## Mus musculus Kdm5b, Lysine-specific demethylase 5B

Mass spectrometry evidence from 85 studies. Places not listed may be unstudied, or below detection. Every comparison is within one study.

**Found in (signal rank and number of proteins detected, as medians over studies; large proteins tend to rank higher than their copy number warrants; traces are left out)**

  Th17 cells	#950 of 6000 (1 study)
  posterior presomitic mesoderm	#1100 of 7400 (1 study)
  CGR8 cells	#1200 of 6000 (1 study)
  anterior presomitic mesoderm	#1300 of 7500 (1 study)
  mammary tumor cells	#860 of 2700 (1 study)
  somites	#1600 of 7500 (1 study)
  embryo head	#1700 of 7400 (1 study)
  embryonic stem cells	#1500 of 5000 (21 studies, middle half 1300 to 2200)
  small intestine	#1700 of 5200 (1 study)
  B cells	#2100 of 7500 (1 study)
  lymph node T cells	#2000 of 7000 (1 study)
  gastruloids	#1800 of 5000 (1 study)
  cortical neurons (Mus musculus with West Nile virus)	#1900 of 4800 (1 study)
  spermatogonia	#2100 of 5900 (2 studies, 1400 to 2800)
  neocortex	#2100 of 5100 (1 study)
  Th2 cells	#2600 of 7200 (2 studies, 1300 to 3800)
  round spermatids	#2700 of 7000 (1 study)
  pluripotent stem cells	#2700 of 7000 (1 study)
  embryo	#2800 of 5700 (1 study)
  primary neurons	#3700 of 9200 (1 study)
  activated CD4+ T cells	#2600 of 4600 (2 studies, 2500 to 2800)
  cortical neurons	#3100 of 6000 (5 studies, 1700 to 4300)
  MH22a cells	#3200 of 6300 (1 study)
  head	#3100 of 5800 (1 study)
  Ba/F3 cells	#3000 of 4900 (1 study)
  retinal progenitor cells	#2900 of 4700 (1 study)
  CD8+ T cells	#3500 of 6800 (2 studies, 3000 to 4000)
  podocytes	#3900 of 7400 (1 study)
  hepatoma cells	#4500 of 8600 (1 study)
  CD4+ T cells	#4200 of 7400 (2 studies, 4100 to 4300)
  lung fibroblasts	#4200 of 7100 (1 study)
  striatum	#4800 of 8800 (1 study)
  hippocampal neurons	#4700 of 8000 (1 study)
  T cells	#4600 of 7400 (1 study)
  fibroblasts	#4900 of 7900 (1 study)
  testis	#5000 of 8500 (4 studies, 3000 to 6500)
  blood progenitor cells	#5100 of 8300 (1 study)
  spermatocytes	#4700 of 7000 (1 study)
  pancreas	#5300 of 7900 (1 study)
  IMG microglial cells	#5600 of 8100 (1 study)
  glomeruli	#6400 of 9700 (1 study)

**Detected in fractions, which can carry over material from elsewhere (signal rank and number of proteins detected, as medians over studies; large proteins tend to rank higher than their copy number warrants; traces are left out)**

  embryonic stem cells, chromatin	#480 of 3400 (6 studies, 380 to 760)
  early differentiated embryonic stem cells, chromatin	#620 of 4200 (1 study)
  embryonic stem cells, mitotic chromosomes	#660 of 3100 (1 study)
  pluripotent stem cells, chromatin	#910 of 5600 (1 study)
  embryonic stem cells, nucleus	#870 of 4900 (2 studies, 370 to 1400)
  epiblast stem cells, chromatin	#960 of 4000 (1 study)
  stem cells, chromatin	#1300 of 4600 (1 study)

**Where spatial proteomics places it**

  nuclear chromatin	E14TG2a cells
  chromatin	E14TG2a cells

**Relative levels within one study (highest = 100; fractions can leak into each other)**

  small intestine 100, large intestine 17, liver 16
  fractions of neural stem cells: nucleus 100, whole 30, cytosol 23

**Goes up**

  MYCi361 vs untreated, both activated [primary B cells from mouse lymph nodes]: 4.6x (n=3)
  TLR9 ligand added vs none, in wild-type B cells stimulated with anti-IgM and anti-CD40 [splenic CD23+ B cells from mice, purified and stimulated in vitro]: 2.5x (n=4)
  TLR9 ligand added vs none, in Rock1 knockout B cells stimulated with anti-IgM and anti-CD40 [splenic CD23+ B cells from mice, purified and stimulated in vitro]: 2.5x (n=4)
  anti-IgM + anti-CD40 + IL-4 (40 h) vs naive [B cells purified from lymph nodes of adult C57BL/6 mice]: 3.1x (n=3)
  CYLD-deficient vs wild-type, day 4 of reprogramming [mouse embryonic fibroblasts and early iPSC colonies during reprogramming with Yamanaka factors]: 1.8x (n=3)
  hypoxia (2% O2, 7 days) vs normoxia (20% O2) [mouse E14 embryonic stem cells cultured without feeders]: 1.7x (n=2)
  late 2-cell embryo vs late 1-cell embryo [mouse oocytes and preimplantation embryos]: quantified only in late 2-cell (n=3)
  round spermatids vs late diplotene spermatocytes [sorted male germ cells from mouse testis]: 1.6x (n=3)
  zygotene vs leptotene spermatocytes [sorted male germ cells from mouse testis]: 3x (n=3)
  early pachytene vs zygotene spermatocytes [sorted male germ cells from mouse testis]: 2.6x (n=3)
  hypoxia vs normoxia, wild type [murine T cells]: 1.6x (n=4)

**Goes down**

  anti-IgM (40 h) vs naive [B cells purified from lymph nodes of adult C57BL/6 mice]: quantified only in naive (n=3)
  anti-IgM + anti-CD40 (40 h) vs naive [B cells purified from lymph nodes of adult C57BL/6 mice]: quantified only in naive (n=3)
  quizartinib (1.5 h) vs untreated [mouse Ba/F3 cells expressing FLT3-ITD with the insertion in the juxtamembrane domain]: 3.6x (n=4)
  quizartinib (24 h) vs untreated [mouse Ba/F3 cells expressing FLT3-ITD with the insertion in the juxtamembrane domain]: 2x (n=4)
  quizartinib (1.5 h) vs untreated [mouse Ba/F3 cells expressing FLT3-ITD with the insertion in the tyrosine kinase domain]: 3.2x (n=4)
  quizartinib (24 h) vs untreated [mouse Ba/F3 cells expressing FLT3-ITD with the insertion in the tyrosine kinase domain]: 2.4x (n=4)
  CD3/CD28 activation for 24 h vs non-stimulated, empty vector [primary CD4+ T cells from mice transduced with an empty vector]: 1.5x (n=4)
  CD3/CD28 activation for 48 h vs non-stimulated, empty vector [primary CD4+ T cells from mice transduced with an empty vector]: 1.5x (n=4)
  day 3 vs day 0 of reprogramming, CYLD-deficient [mouse embryonic fibroblasts and early iPSC colonies during reprogramming with Yamanaka factors]: 1.9x (n=3)
  48 h of epiblast-like cell induction vs untreated [mouse embryonic stem cells (E14TG2a) differentiated towards epiblast-like cells]: 1.7x (n=4)
  72 h of epiblast-like cell induction vs untreated [mouse embryonic stem cells (E14TG2a) differentiated towards epiblast-like cells]: 2.3x (n=4)
  epiblast-like stem cells (72 h) vs 2iL ground state [mouse E14Tg2a embryonic stem cells]: 1.8x (n=3)
  CHIR99021 only (PD0325901 withdrawn) for 3 days vs 2iL [mouse E14Tg2a embryonic stem cells]: 1.6x (n=3)
  72 h vs 0 h [mouse embryonic stem cell-derived gastruloids]: 1.7x (n=3)
  96 h vs 0 h [mouse embryonic stem cell-derived gastruloids]: 1.8x (n=3)
  48 h vs 0 h [mouse embryonic stem cell-derived gastruloids]: 1.6x (n=3)
  120 h vs 0 h [mouse embryonic stem cell-derived gastruloids]: 2x (n=3)
  Kdm5b knockout pool vs wild type [immortalized adult-derived mouse microglial (IMG) cells]: 1.9x (n=3)
  postnatal day 5 vs day 2 [oocytes isolated from mouse ovaries]: quantified only in P2 (n=6)
  early diplotene vs late pachytene spermatocytes [sorted male germ cells from mouse testis]: 1.6x (n=3)
  IRE1 knockout vs wild type [murine T cells]: 1.7x (n=3)
  NHWD870 (4 mg/kg, 3 weeks) vs untreated [testis of six-week-old male C57 mice]: 1.4x (n=3)

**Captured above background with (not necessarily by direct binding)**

  CBX7 reader-BASU pull-down vs nuclear BASU alone [streptavidin pull-downs of nuclear lysates from mouse embryonic stem cells expressing BASU-tagged constructs]: 2.2x (n=4)
  BirA*-LSD1 pull-down vs BirA*-NLS, before retinoic acid [streptavidin pull-downs from mouse embryonic stem cells stably expressing BirA* fusion proteins]: 6.5x (n=4)
  BirA*-LSD1 pull-down vs BirA*-NLS, retinoic acid for 24 h [streptavidin pull-downs from mouse embryonic stem cells stably expressing BirA* fusion proteins]: 5.6x (n=4)
  BirA*-LSD1 pull-down vs BirA*-NLS, retinoic acid for 66 h [streptavidin pull-downs from mouse embryonic stem cells stably expressing BirA* fusion proteins]: 6.6x (n=4)
  FLAG-Eif4a2 PTC pull-down vs empty FLAG vector [anti-FLAG pull-downs from Eif4a2-knockout mouse embryonic stem cells]: quantified only in Eif4a2 PTC (n=3)
  TET1 pull-down from wild-type cells vs Tet1 knockout cells [anti-TET1 ChIP-MS pull-downs from mouse embryonic stem cells grown in serum plus LIF]: quantified only in wild type (n=3)
  anti-ESRRB IP vs control antibody IP, asynchronous cells [control-antibody and anti-ESRRB chromatin immunoprecipitates from crosslinked mouse E14 embryonic stem cells]: quantified only in Asyn ESRRB IP (n=3)
  Flag-SUZ12-L pull-down vs untagged Suz12 knockout [anti-FLAG pull-downs from nuclear extracts of mouse embryonic stem cells]: quantified only in SUZ12-L rescue (n=3)
  Flag-SUZ12-S pull-down vs untagged Suz12 knockout [anti-FLAG pull-downs from nuclear extracts of mouse embryonic stem cells]: quantified only in SUZ12-S rescue (n=3)
  FLAG-Trnp1 pull-down vs untagged Trnp1 control [anti-FLAG pull-downs from nuclear extracts of mouse P19 cells expressing Trnp1]: 6.6x (n=3)

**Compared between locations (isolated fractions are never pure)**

  nuclear extract vs cytosolic fraction [fractions of E14 mouse embryonic stem cells]: quantified only in Nuclear extract (n=2)
  BFP-positive vs reporter-negative cells [FACS-sorted cells from mouse embryonic stem cell-derived gastruloids]: 2.8x higher (n=3)
  nucleus vs whole cell input [mouse neural stem cells]: 3.3x higher (n=4)
  nucleus vs cytosol [mouse neural stem cells]: 4.4x higher (n=4)

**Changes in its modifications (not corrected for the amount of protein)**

  S1384 phosphorylation (Q80Y84): EPO vs untreated, wild-type JAK2 [mouse Ba/F3 pro-B cells expressing JAK2]: quantified only in WT EPO (n=4)
  S1384 phosphorylation (Q80Y84): Ybx1 shRNA knockdown vs non-targeting shRNA [mouse Ba/F3 pro-B cells expressing JAK2 V617F]: 2x lower (n=4)
  T263 phosphorylation (Q80Y84): 4OHT induction of cRAF-ErT2 (2 h) vs non-induced, both with DMSO [Erk1-knockout, Erk2-null mouse embryonic stem cells expressing analogue-sensitive Erk2 Q103A and inducible cRAF-ErT2]: 2.3x higher (n=3)
  T263 phosphorylation (Q80Y84): 1-NM-PP1 vs DMSO pretreatment, both with 4OHT induction [Erk1-knockout, Erk2-null mouse embryonic stem cells expressing analogue-sensitive Erk2 Q103A and inducible cRAF-ErT2]: 2x lower (n=3)
  T264 phosphorylation (Q80Y84): 4OHT induction of cRAF-ErT2 (2 h) vs non-induced, both with DMSO [Erk1-knockout, Erk2-null mouse embryonic stem cells expressing analogue-sensitive Erk2 Q103A and inducible cRAF-ErT2]: 2.4x higher (n=3)
  T264 phosphorylation (Q80Y84): 1-NM-PP1 vs DMSO pretreatment, both with 4OHT induction [Erk1-knockout, Erk2-null mouse embryonic stem cells expressing analogue-sensitive Erk2 Q103A and inducible cRAF-ErT2]: 2x lower (n=3)